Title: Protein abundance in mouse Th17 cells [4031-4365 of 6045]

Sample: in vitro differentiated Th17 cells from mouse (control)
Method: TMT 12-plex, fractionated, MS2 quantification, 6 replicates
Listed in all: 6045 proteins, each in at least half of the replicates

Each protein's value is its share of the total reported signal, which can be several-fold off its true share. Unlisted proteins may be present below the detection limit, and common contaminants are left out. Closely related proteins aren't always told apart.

rank,symbol,accession,protein name,abundance (ppm)
4031,Brf1,Q8CFK2,Transcription factor IIIB 90 kDa subunit,53
4032,Tpcn1,Q9EQJ0,Two pore calcium channel protein 1,53
4033,Ptpa,P58389,Serine/threonine-protein phosphatase 2A activator,53
4034,Lrrc8d,Q8BGR2,Volume-regulated anion channel subunit LRRC8D,53
4035,Clptm1l,Q8BXA5,Lipid scramblase CLPTM1L,53
4036,Mlx,O08609,Max-like protein X,53
4037,Ctdspl2,Q8BG15,CTD small phosphatase-like protein 2,53
4038,Strn3,Q9ERG2,Striatin-3,53
4039,Galnt6,Q8C7U7,Polypeptide N-acetylgalactosaminyltransferase 6,53
4040,Pebp1,D3Z1V4,Phosphatidylethanolamine-binding protein 1,53
4041,Cpox,P36552,"Oxygen-dependent coproporphyrinogen-III oxidase, mitochondrial",53
4042,Riok3,Q9DBU3,Serine/threonine-protein kinase RIO3,53
4043,Bhlhe40,O35185,Class E basic helix-loop-helix protein 40,53
4044,Plcb2,A3KGF7,"1-phosphatidylinositol 4,5-bisphosphate phosphodiesterase beta-2",53
4045,Fech,P22315,"Ferrochelatase, mitochondrial",53
4046,Cnot3,Q8K0V4,CCR4-NOT transcription complex subunit 3,53
4047,Rpp30,O88796,Ribonuclease P protein subunit p30,53
4048,Manba,Q8K2I4,Beta-mannosidase,53
4049,Galc,P54818,Galactocerebrosidase,53
4050,Akr1b7,P21300,Aldo-keto reductase family 1 member B7,53
4051,Rsbn1l,D3Z0K6,"MCG120108, isoform CRA_a",53
4052,Tra2b,P62996,Transformer-2 protein homolog beta,53
4053,Gmpr2,Q99L27,GMP reductase 2,53
4054,Psmb1,O09061,Proteasome subunit beta type-1,53
4055,Tmem201,A2A8U2,Transmembrane protein 201,53
4056,Dok2,O70469,Docking protein 2,53
4057,Gas2,P11862,Growth arrest-specific protein 2,53
4058,Notch2,O35516,Neurogenic locus notch homolog protein 2,53
4059,Padi2,Q08642,Protein-arginine deiminase type-2,53
4060,Ap1g2,O88512,AP-1 complex subunit gamma-like 2,53
4061,Egr1,P08046,Early growth response protein 1,53
4062,Itga7,Q61738,Integrin alpha-7,53
4063,Sntb2,Q61235,Beta-2-syntrophin,53
4064,Txnl4b,Q8BUH1,Thioredoxin-like protein 4B,52
4065,Mipep,A6H611,Mitochondrial intermediate peptidase,52
4066,Btf3l4,Q9CQH7,Transcription factor BTF3 homolog 4,52
4067,Fam3c,G5E911,"DNA segment, Chr 6, Wayne State University 176, expressed, isoform CRA_f",52
4068,Urgcp,Q5NCI0,Up-regulator of cell proliferation,52
4069,B230219D22Rik,Q80X32,UPF0461 protein C5orf24 homolog,52
4070,Sh2d3c,Q9QZS8,SH2 domain-containing protein 3C,52
4071,Trappc6b,Q9D289,Trafficking protein particle complex subunit 6B,52
4072,Taok2,Q6ZQ29,Serine/threonine-protein kinase TAO2,52
4073,Nudcd1,Q6PIP5,NudC domain-containing protein 1,52
4074,Coq8b,Q566J8,"Atypical kinase COQ8B, mitochondrial",52
4075,Ppa2,Q91VM9,"Inorganic pyrophosphatase 2, mitochondrial",52
4076,Mroh1,E0CZ22,Maestro heat-like repeat-containing protein family member 1,52
4077,Septin2,P42208,Septin-2,52
4078,Ap2b1,Q9DBG3,AP-2 complex subunit beta,52
4079,Nceh1,Q8BLF1,Neutral cholesterol ester hydrolase 1,52
4080,Pik3r4,Q8VD65,Phosphoinositide 3-kinase regulatory subunit 4,52
4081,Cks1b,P61025,Cyclin-dependent kinases regulatory subunit 1,52
4082,Mtbp,Q8BJS8,Mdm2-binding protein,52
4083,Pdia5,Q921X9,Protein disulfide-isomerase A5,52
4084,Haus4,Q8BFT2,HAUS augmin-like complex subunit 4,52
4085,Dync1i2,O88487,Cytoplasmic dynein 1 intermediate chain 2,52
4086,Mul1,Q8VCM5,Mitochondrial ubiquitin ligase activator of NFKB 1,52
4087,Ptgr3,Q8BGC4,Prostaglandin reductase-3,52
4088,Soat1,Q61263,Sterol O-acyltransferase 1,51
4089,Cdc42,P60766,Cell division control protein 42 homolog,51
4090,Irf9,E9PZJ2,Interferon regulatory factor 9,51
4091,Commd8,Q9CZG3,COMM domain-containing protein 8,51
4092,Spag7,Q7TNE3,Sperm-associated antigen 7,51
4093,Lat,A0A0U1RP03,Linker for activation of T-cells family member 1,51
4094,Smarca2,Q6DIC0,SWI/SNF-related matrix-associated actin-dependent regulator of chromatin subfamily A member 2,51
4095,Cd74,P04441,H-2 class II histocompatibility antigen gamma chain,51
4096,Rest,Q8VIG1,RE1-silencing transcription factor,51
4097,Tatdn1,Q6P8M1,Deoxyribonuclease TATDN1,51
4098,Srd5a3,Q9WUP4,Polyprenal reductase,51
4099,Pde6d,O55057,"Retinal rod rhodopsin-sensitive cGMP 3',5'-cyclic phosphodiesterase subunit delta",51
4100,Ghitm,Q91VC9,Growth hormone-inducible transmembrane protein,51
4101,Ube2h,P62257,Ubiquitin-conjugating enzyme E2 H,51
4102,Stam2,O88811,Signal transducing adapter molecule 2,51
4103,Myd88,P22366,Myeloid differentiation primary response protein MyD88,51
4104,Nhlrc2,Q8BZW8,NHL repeat-containing protein 2,51
4105,Agfg2,Q80WC7,Arf-GAP domain and FG repeat-containing protein 2,51
4106,Natd1,Q9DBW3,Protein NATD1,51
4107,Eef1akmt2,Q9D853,EEF1A lysine methyltransferase 2,51
4108,Pgghg,Q8BP56,Protein-glucosylgalactosylhydroxylysine glucosidase,51
4109,Dlg2,Q91XM9,Disks large homolog 2,51
4110,Dazap1,Q9JII5,DAZ-associated protein 1,51
4111,BC005624,Q3TQI7,Splicing factor C9orf78 homolog,51
4112,Gk,Q64516,Glycerol kinase,51
4113,Pias1,O88907,E3 SUMO-protein ligase PIAS1,51
4114,Selenoo,Q9DBC0,"Protein adenylyltransferase SelO, mitochondrial",51
4115,Sec11c,Q9D8V7,Signal peptidase complex catalytic subunit SEC11C,51
4116,Dennd1a,Q8K382,DENN domain-containing protein 1A,51
4117,Pcmtd1,P59913,Protein-L-isoaspartate O-methyltransferase domain-containing protein 1,51
4118,Znf593,Q9DB42,Zinc finger protein 593,51
4119,Wdr83,Q9DAJ4,WD repeat domain-containing protein 83,50
4120,Eif5,P59325,Eukaryotic translation initiation factor 5,50
4121,Birc5,O70201,Baculoviral IAP repeat-containing protein 5,50
4122,Ccdc88c,Q6VGS5,Protein Daple,50
4123,Eif4e3,Q9DBB5,Eukaryotic translation initiation factor 4E type 3,50
4124,Gnpat,P98192,Dihydroxyacetone phosphate acyltransferase,50
4125,Med8,Q9DAY7,Mediator of RNA polymerase II transcription subunit 8,50
4126,Zbed6,D2EAC2,Zinc finger BED domain-containing protein 6,50
4127,Nsmce3,Q9CPR8,Non-structural maintenance of chromosomes element 3 homolog,50
4128,Trim21,Q3U7K7,E3 ubiquitin-protein ligase TRIM21,50
4129,Rtn3,Q9ES97,Reticulon-3,50
4130,Fignl1,Q8BPY9,Fidgetin-like protein 1,50
4131,Trafd1,Q3UDK1,TRAF-type zinc finger domain-containing protein 1,50
4132,Stt3b,A0A0R4J0D3,Dolichyl-diphosphooligosaccharide--protein glycosyltransferase subunit STT3B,50
4133,Tmub1,E9QN77,Transmembrane and ubiquitin-like domain-containing protein 1,50
4134,Tram1,Q91V04,Translocating chain-associated membrane protein 1,50
4135,Mapk8,Q7TSJ7,Mitogen-activated protein kinase,50
4136,Riox1,Q9JJF3,Ribosomal oxygenase 1,50
4137,Map3k5,O35099,Mitogen-activated protein kinase kinase kinase 5,50
4138,Zcchc7,B1AX39,Zinc finger CCHC domain-containing protein 7,50
4139,Arap2,E9QP44,"Arf-GAP with Rho-GAP domain, ANK repeat and PH domain-containing protein 2",50
4140,Mrpl50,Q8VDT9,Large ribosomal subunit protein mL50,50
4141,Mettl14,Q3UIK4,N(6)-adenosine-methyltransferase non-catalytic subunit METTL14,50
4142,Knl1,Q66JQ7,Outer kinetochore KNL1 complex subunit KNL1,50
4143,Atp6ap1,Q9R1Q9,V-type proton ATPase subunit S1,50
4144,Supt20h,Q7TT00,Transcription factor SPT20 homolog,50
4145,Hs1bp3,Q3TC93,HCLS1-binding protein 3,50
4146,Capza2,P47754,F-actin-capping protein subunit alpha-2,50
4147,Surf4,Q64310,Surfeit locus protein 4,50
4148,Ppp4r1,Q8K2V1,Serine/threonine-protein phosphatase 4 regulatory subunit 1,50
4149,Iqgap3,F8VQ29,IQ motif-containing GTPase-activating protein 3,50
4150,Relch,Q148V7,RAB11-binding protein RELCH,50
4151,Fundc2,Q9D6K8,FUN14 domain-containing protein 2,50
4152,Vps51,Q3UVL4,Vacuolar protein sorting-associated protein 51 homolog,50
4153,Fxn,O35943,"Frataxin, mitochondrial",50
4154,Cth,Q8VCN5,Cystathionine gamma-lyase,50
4155,Polr2j,Q6PI63,DNA-directed RNA polymerase II subunit RPB11,50
4156,Timm13,P62075,Mitochondrial import inner membrane translocase subunit Tim13,50
4157,Vars2,Q3U2A8,"Valine--tRNA ligase, mitochondrial",50
4158,Ralbp1,Q62172,RalA-binding protein 1,50
4159,Wwp1,Q8BZZ3,NEDD4-like E3 ubiquitin-protein ligase WWP1,50
4160,Ubqln4,Q99NB8,Ubiquilin-4,50
4161,Atp5j2,F8WHP8,"ATP synthase subunit f, mitochondrial",50
4162,Cdk4,P30285,Cyclin-dependent kinase 4,49
4163,Dnaja4,Q9JMC3,DnaJ homolog subfamily A member 4,49
4164,Lck,P06240,Proto-oncogene tyrosine-protein kinase LCK,49
4165,H2-Q4,Q8HWB2,"Histocompatibility 2, Q region locus 4",49
4166,Gstt2,Q61133,Glutathione S-transferase theta-2,49
4167,Tnrc6a,Q3UHK8,Trinucleotide repeat-containing gene 6A protein,49
4168,Mapk9,Q9WTU6,Mitogen-activated protein kinase 9,49
4169,Tanc1,Q0VGY8,Protein TANC1,49
4170,Cyth1,Q3TZ02,Cytohesin-1,49
4171,Prorsd1,Q9D820,Prolyl-tRNA synthetase associated domain-containing protein 1,49
4172,Casp2,P29594,Caspase-2,49
4173,Nfyb,P63139,Nuclear transcription factor Y subunit beta,49
4174,Rab39b,Q8BHC1,Ras-related protein Rab-39B,49
4175,Slc25a19,Q9DAM5,Mitochondrial thiamine pyrophosphate carrier,49
4176,Thap12,Q9CUX1,52 kDa repressor of the inhibitor of the protein kinase,49
4177,Tmco1,Q921L3,Calcium load-activated calcium channel,49
4178,Rnf114,Q9ET26,E3 ubiquitin-protein ligase RNF114,49
4179,Map2k1,P31938,Dual specificity mitogen-activated protein kinase kinase 1,49
4180,Erg28,Q9ERY9,Ergosterol biosynthetic protein 28 homolog,49
4181,Trim25,Q61510,E3 ubiquitin/ISG15 ligase TRIM25,49
4182,Agfg1,A0A087WR52,Arf-GAP domain and FG repeat-containing protein 1,49
4183,Hdac4,Q6NZM9,Histone deacetylase 4,49
4184,Mndal,D0QMC3,Myeloid cell nuclear differentiation antigen-like protein,49
4185,Rbis,Q0VG62,Ribosomal biogenesis factor,49
4186,Tfb1m,Q8JZM0,"Dimethyladenosine transferase 1, mitochondrial",49
4187,Dnajb12,Q8C4C9,"DnaJ (Hsp40) homolog, subfamily B, member 12, isoform CRA_d",49
4188,Bag2,Q91YN9,BAG family molecular chaperone regulator 2,49
4189,Zbtb2,Q3V3W4,Zinc finger and BTB domain-containing 2,49
4190,Hsd17b8,P50171,(3R)-3-hydroxyacyl-CoA dehydrogenase,49
4191,Ppp1r14b,Q62084,Protein phosphatase 1 regulatory subunit 14B,49
4192,Cant1,Q8VCF1,Soluble calcium-activated nucleotidase 1,49
4193,Phf12,Q5SPL2,PHD finger protein 12,49
4194,Ppp1r2,Q9DCL8,Protein phosphatase inhibitor 2,49
4195,Cd3d,P04235,T-cell surface glycoprotein CD3 delta chain,49
4196,Nmnat3,Q99JR6,Nicotinamide/nicotinic acid mononucleotide adenylyltransferase 3,49
4197,Bmp2k,Q91Z96,BMP-2-inducible protein kinase,48
4198,Ndufs5,Q99LY9,NADH dehydrogenase [ubiquinone] iron-sulfur protein 5,48
4199,Limd2,Q8BGB5,LIM domain-containing protein 2,48
4200,Vamp5,Q9Z2P8,Vesicle-associated membrane protein 5,48
4201,Saal1,Q9D2C2,Protein SAAL1,48
4202,Zyg11b,Q3UFS0,Protein zyg-11 homolog B,48
4203,Psmd4,O35226,26S proteasome non-ATPase regulatory subunit 4,48
4204,Mctp2,Q5RJH2,Multiple C2 and transmembrane domain-containing protein 2,48
4205,Ncoa6,Q5XJV5,Nuclear receptor coactivator 6,48
4206,Ogfod1,Q3U0K8,Prolyl 3-hydroxylase OGFOD1,48
4207,Slc12a9,Q99MR3,Solute carrier family 12 member 9,48
4208,Foxo1,Q9R1E0,Forkhead box protein O1,48
4209,Tmlhe,Q91ZE0,"Trimethyllysine dioxygenase, mitochondrial",48
4210,Nek1,P51954,Serine/threonine-protein kinase Nek1,48
4211,Spc25,Q3UA16,Kinetochore protein Spc25,48
4212,Gins4,Q99LZ3,DNA replication complex GINS protein SLD5,48
4213,Mcur1,Q9CXD6,Mitochondrial calcium uniporter regulator 1,48
4214,Eif4ebp1,Q60876,Eukaryotic translation initiation factor 4E-binding protein 1,48
4215,Abca1,P41233,Phospholipid-transporting ATPase ABCA1,48
4216,Cuedc2,Q9CXX9,CUE domain-containing protein 2,48
4217,Atp6v0d2,Q80SY3,V-type proton ATPase subunit d 2,48
4218,Tonsl,Q6NZL6,Tonsoku-like protein,48
4219,Gatd1,Q8BFQ8,Glutamine amidotransferase-like class 1 domain-containing protein 1,48
4220,Ada,P03958,Adenosine deaminase,48
4221,Pold2,O35654,DNA polymerase delta subunit 2,48
4222,Parp4,E9PYK3,Protein mono-ADP-ribosyltransferase PARP4,48
4223,Nabp1,Q8BGW5,SOSS complex subunit B2,48
4224,Gen1,Q8BMI4,Flap endonuclease GEN homolog 1,48
4225,Smarcal1,Q8BJL0,SWI/SNF-related matrix-associated actin-dependent regulator of chromatin subfamily A-like protein 1,48
4226,Brd9,Q3UQU0,Bromodomain-containing protein 9,48
4227,Jund,P15066,Transcription factor JunD,47
4228,Dvl2,Q60838,Segment polarity protein dishevelled homolog DVL-2,47
4229,Grap,Q9CX99,GRB2-related adapter protein,47
4230,Cpm,Q80V42,Carboxypeptidase M,47
4231,Smad2,Q62432,Mothers against decapentaplegic homolog 2,47
4232,C030006K11Rik,Q8VE95,UPF0598 protein C8orf82 homolog,47
4233,BC023829,Q3TYW3,Transmembrane protein 185A,47
4234,Fbxo7,Q3U7U3,F-box only protein 7,47
4235,Rpl22l1,Q9D7S7,Ribosomal protein eL22-like 1,47
4236,Dctn5,Q9QZB9,Dynactin subunit 5,47
4237,Ddx59,Q9DBN9,Probable ATP-dependent RNA helicase DDX59,47
4238,Spice1,Q8C804,Spindle and centriole-associated protein 1,47
4239,Nr4a3,Q9QZB6,Nuclear receptor subfamily 4 group A member 3,47
4240,Lrif1,Q8CDD9,Ligand-dependent nuclear receptor-interacting factor 1,47
4241,Tfap4,Q9JIZ5,Activator protein 4,47
4242,Mrpl33,Q9CQP0,Large ribosomal subunit protein bL33m,47
4243,Yeats4,Q9CR11,YEATS domain-containing protein 4,47
4244,Ptcd1,Q8C2E4,"Pentatricopeptide repeat-containing protein 1, mitochondrial",47
4245,Ttc38,A3KMP2,Tetratricopeptide repeat protein 38,47
4246,Vps26a,P40336,Vacuolar protein sorting-associated protein 26A,47
4247,Ankmy2,Q3TPE9,Ankyrin repeat and MYND domain-containing protein 2,47
4248,Ctla4,Q6GTR6,Cytotoxic T-lymphocyte protein 4,47
4249,Tmem165,P52875,Putative divalent cation/proton antiporter TMEM165,47
4250,Ncdn,Q9Z0E0,Neurochondrin,47
4251,Katna1,E9QKG2,Katanin p60 ATPase-containing subunit A1,47
4252,Icmt,Q9EQK7,Protein-S-isoprenylcysteine O-methyltransferase,46
4253,Tspo,P50637,Translocator protein,46
4254,Arnt,P53762,Aryl hydrocarbon receptor nuclear translocator,46
4255,Chd5,A2A8L1,Chromodomain-helicase-DNA-binding protein 5,46
4256,Fam114a2,Q8VE88,Protein FAM114A2,46
4257,Ddt,O35215,D-dopachrome decarboxylase,46
4258,Mdp1,Q9D967,Magnesium-dependent phosphatase 1,46
4259,Cdc40,Q9DC48,Pre-mRNA-processing factor 17,46
4260,Mpc2,Q9D023,Mitochondrial pyruvate carrier 2,46
4261,Ddb2,Q99J79,DNA damage-binding protein 2,46
4262,Usp45,Q8K387,Ubiquitin carboxyl-terminal hydrolase 45,46
4263,Zdhhc5,Q8VDZ4,Palmitoyltransferase ZDHHC5,46
4264,Osbpl2,Q8BX94,Oxysterol-binding protein-related protein 2,46
4265,Lef1,Q8C402,"Lymphoid enhancer binding factor 1, isoform CRA_b",46
4266,Rlim,Q9WTV7,E3 ubiquitin-protein ligase RLIM,46
4267,Gramd1a,Q8VEF1,Protein Aster-A,46
4268,Hikeshi,Q9DD02,Protein Hikeshi,46
4269,Phf21a,Q6ZPK0,PHD finger protein 21A,46
4270,Pgls,Q9CQ60,6-phosphogluconolactonase,46
4271,Rab11fip1,Q9D620,Rab11 family-interacting protein 1,46
4272,Nubp1,Q9R060,Cytosolic Fe-S cluster assembly factor NUBP1,46
4273,1700025G04Rik,Q8K207,Uncharacterized protein C1orf21 homolog,46
4274,Psen1,P49769,Presenilin-1,46
4275,Nme7,Q9QXL8,Nucleoside diphosphate kinase homolog 7,46
4276,Lclat1,Q3UN02,Lysocardiolipin acyltransferase 1,46
4277,Zhx2,Q8C0C0,Zinc fingers and homeoboxes protein 2,46
4278,Mocs3,A2BDX3,Adenylyltransferase and sulfurtransferase MOCS3,46
4279,Adpgk,A0A1L1SSF2,ADP-dependent glucokinase,46
4280,Mrrf,Q9D6S7,"Ribosome-recycling factor, mitochondrial",46
4281,Tubgcp6,G5E8P0,Gamma-tubulin complex component 6,46
4282,Aim2,Q91VJ1,Interferon-inducible protein AIM2,46
4283,Snip1,Q8BIZ6,Smad nuclear-interacting protein 1,46
4284,Exosc2,Q8VBV3,Exosome complex component RRP4,46
4285,Irs2,P81122,Insulin receptor substrate 2,46
4286,Ehd3,Q9QXY6,EH domain-containing protein 3,46
4287,Pacs2,Q3V3Q7,Phosphofurin acidic cluster sorting protein 2,46
4288,Mff,Q6PCP5,Mitochondrial fission factor,46
4289,Ero1b,Q8R2E9,ERO1-like protein beta,46
4290,Clk1,P22518,Dual specificity protein kinase CLK1,45
4291,Elk4,P41158,ETS domain-containing protein Elk-4,45
4292,Stxbp5,Q8K400,Syntaxin-binding protein 5,45
4293,Mfsd1,Q9DC37,Lysosomal dipeptide transporter MFSD1,45
4294,Setdb2,Q8C267,Histone-lysine N-methyltransferase SETDB2,45
4295,Clcc1,Q99LI2,Chloride channel CLIC-like protein 1,45
4296,Fuca2,Q99KR8,Plasma alpha-L-fucosidase,45
4297,Fam117b,Q3U3E2,Protein FAM117B,45
4298,Cnot10,Q8BH15,CCR4-NOT transcription complex subunit 10,45
4299,Cox7a2l,Q61387,"Cytochrome c oxidase subunit 7A2-like, mitochondrial",45
4300,Ppp2r2d,Q925E7,Serine/threonine-protein phosphatase 2A 55 kDa regulatory subunit B delta isoform,45
4301,Bcl9,Q9D219,B-cell CLL/lymphoma 9 protein,45
4302,Phactr2,F7D4H5,Phosphatase and actin regulator,45
4303,Ciao1,G3UYN9,Probable cytosolic iron-sulfur protein assembly protein CIAO1,45
4304,Cep131,Q62036,Centrosomal protein of 131 kDa,45
4305,Taf12,E9QNT5,Transcription initiation factor TFIID subunit 12,45
4306,Synpo,Q8CC35,Synaptopodin,45
4307,Inhba,Q04998,Inhibin beta A chain,45
4308,Usp16,Q99LG0,Ubiquitin carboxyl-terminal hydrolase 16,45
4309,Gnpnat1,Q9JK38,Glucosamine 6-phosphate N-acetyltransferase,45
4310,Fmc1,Q9CR13,Protein FMC1 homolog,45
4311,Stxbp1,O08599,Syntaxin-binding protein 1,45
4312,Yipf6,Q8BR70,Protein YIPF6,45
4313,Tet3,Q8BG87,Methylcytosine dioxygenase TET3,45
4314,Dffa,O54786,DNA fragmentation factor subunit alpha,45
4315,Tbc1d10c,Q8C9V1,Carabin,45
4316,Smim20,D3Z7Q2,Small integral membrane protein 20,45
4317,Prdx4,O08807,Peroxiredoxin-4,45
4318,Haus3,Q8QZX2,HAUS augmin-like complex subunit 3,45
4319,Oip5,A2AQ14,Protein Mis18-beta,45
4320,Snap47,Q8R570,Synaptosomal-associated protein 47,45
4321,Stambp,Q9CQ26,STAM-binding protein,45
4322,Vma12,Q5SYH2,Vacuolar ATPase assembly protein VMA12,44
4323,Smad3,Q8BUN5,Mothers against decapentaplegic homolog 3,44
4324,Vma22,Q8VE99,Vacuolar ATPase assembly protein VMA22,44
4325,Gmfb,Q9CQI3,Glia maturation factor beta,44
4326,Alkbh3,Q8K1E6,Alpha-ketoglutarate-dependent dioxygenase alkB homolog 3,44
4327,Abhd18,Q8C1A9,Protein ABHD18,44
4328,Mpdu1,Q9R0Q9,Mannose-P-dolichol utilization defect 1 protein,44
4329,Exog,Q8C163,"Nuclease EXOG, mitochondrial",44
4330,Pom121,Q8K3Z9,Nuclear envelope pore membrane protein POM 121,44
4331,Mettl2,Q8BMK1,tRNA N(3)-cytidine methyltransferase METTL2,44
4332,Ust,Q8BUB6,Uronyl 2-sulfotransferase,44
4333,Tcf25,Q8R3L2,Ribosome quality control complex subunit TCF25,44
4334,Ogfod3,Q9D136,2-oxoglutarate and iron-dependent oxygenase domain-containing protein 3,44
4335,Get3,O54984,ATPase GET3,44
4336,Rpp38,Q80UU2,Ribonuclease P protein subunit p38,44
4337,Tnik,E0CY98,Traf2 and NCK-interacting protein kinase,44
4338,Supt3,Q8BVY4,Suppressor of Ty 3,44
4339,Mtmr14,Q8VEL2,"Phosphatidylinositol-3,5-bisphosphate 3-phosphatase MTMR14",44
4340,Csnk1g3,Q8C4X2,Casein kinase I isoform gamma-3,44
4341,Enkd1,Q7TSV9,Enkurin domain-containing protein 1,44
4342,Runx1,G3UWD2,Runt-related transcription factor,44
4343,Tarbp2,P97473,RISC-loading complex subunit TARBP2,44
4344,Ctnna1,P26231,Catenin alpha-1,44
4345,Ercc3,P49135,General transcription and DNA repair factor IIH helicase/translocase subunit XPB,44
4346,Cbx4,O55187,E3 SUMO-protein ligase CBX4,44
4347,Mt-Cyb,P00158,Cytochrome b,44
4348,Kat2a,Q9JHD2,Histone acetyltransferase KAT2A,44
4349,Pusl1,A2ADA5,tRNA pseudouridine synthase-like 1,44
4350,2700097O09Rik,Q6PGK3,RIKEN cDNA 2700097O09,44
4351,Sbno2,Q7TNB8,Protein strawberry notch homolog 2,44
4352,Tbca,P48428,Tubulin-specific chaperone A,44
4353,Szrd1,Q6NXN1,SUZ RNA-binding domain-containing,44
4354,Ppp2r5c,Q60996,Serine/threonine-protein phosphatase 2A 56 kDa regulatory subunit gamma isoform,44
4355,Kdm4a,Q8BW72,Lysine-specific demethylase 4A,44
4356,Rbm15b,Q6PHZ5,Putative RNA-binding protein 15B,44
4357,Atp5mk,Q78IK2,"ATP synthase F(0) complex subunit k, mitochondrial",44
4358,Cybc1,Q3TYS2,Cytochrome b-245 chaperone 1,44
4359,Zfyve1,Q810J8,Zinc finger FYVE domain-containing protein 1,44
4360,Galnt12,Q8BGT9,Polypeptide N-acetylgalactosaminyltransferase 12,44
4361,Gemin8,Q8BHE1,Gem-associated protein 8,44
4362,Taok1,Q5F2E8,Serine/threonine-protein kinase TAO1,44
4363,Snx14,Q8BHY8,Sorting nexin-14,44
4364,Cdk7,Q03147,Cyclin-dependent kinase 7,44
4365,Aldh5a1,Q8BWF0,"Succinate-semialdehyde dehydrogenase, mitochondrial",43